BAR/IMD domain-containing adapter protein 2-like 2 (Baiap2l2) in Mus musculus

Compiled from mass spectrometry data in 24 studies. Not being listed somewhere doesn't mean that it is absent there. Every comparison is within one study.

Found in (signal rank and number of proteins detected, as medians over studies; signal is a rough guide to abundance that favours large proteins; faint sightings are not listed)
* ileum  no. 2000 of 6100 (1 study)
* small intestine  no. 2500 of 6000 (2 studies, 1900 to 3100)
* proximal colon  no. 2600 of 5900 (1 study)
* intestinal organoids  no. 2400 of 4600 (3 studies, 1700 to 2900)
* distal colon  no. 2700 of 6000 (1 study)
* small intestine epithelium  no. 2300 of 4200 (2 studies, 1800 to 2800)
* intestine  no. 3200 of 7600 (3 studies, 2500 to 3800)
* jejunum  no. 3100 of 6700 (2 studies, 2300 to 3900)
* intestinal crypts  no. 2400 of 4100 (1 study)
* kidney tubules  no. 3100 of 6100 (2 studies, 3000 to 3200)
* brain  no. 4400 of 11000 (1 study)
* intestinal epithelial cells  no. 3700 of 7300 (1 study)
* Paneth cells  no. 3000 of 4600 (1 study)
* Paneth cells (Mus musculus with Salmonella enterica)  no. 3100 of 4600 (1 study)
* liver  no. 4700 of 11000 (1 study)
* colon  no. 5000 of 8800 (3 studies, 2200 to 5300)
* large intestine  no. 4600 of 7300 (1 study)

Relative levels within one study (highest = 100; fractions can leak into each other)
* kidney 100, brain 54, liver 42
* small intestine 100, large intestine 29, kidney 26

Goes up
* differentiated enterocyte-like state (Wnt inhibition with IWP-2) vs crypt-like state (Wnt stimulation with CHIR99021) [mini-gut organoids grown from mouse Lgr5+ intestinal stem cells in Matrigel]: 2.2× (n=3)
* differentiated (Wnt inhibition, IWP-2) vs crypt-like (Wnt stimulation, CHIR99021) [mini-gut organoids grown in Matrigel from mouse Lgr5+ intestinal stem cells]: 2.2× (n=3)

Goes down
* C. rodentium-attached vs non-attached cells, wild-type infection at 6 dpi [EpCAM+ colonic epithelial cells sorted from distal colon of C57BL/6 mice]: 1.7× (n=3)
* liver-specific Uox knockout vs control [kidney of mice with hepatocyte-specific Uox deletion and control mice]: 2.1× (n=6)

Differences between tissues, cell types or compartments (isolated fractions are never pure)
* kidney vs brain [Mus musculus]: 1.8× higher (n=2)
* kidney vs liver, ZT4 [Mus musculus nuclear extract]: quantified only in Kidney ZT4 (n=3)
* kidney vs liver, ZT7 [Mus musculus nuclear extract]: quantified only in Kidney ZT7 (n=3)
* kidney vs liver, ZT10 [Mus musculus nuclear extract]: quantified only in Kidney ZT10 (n=3)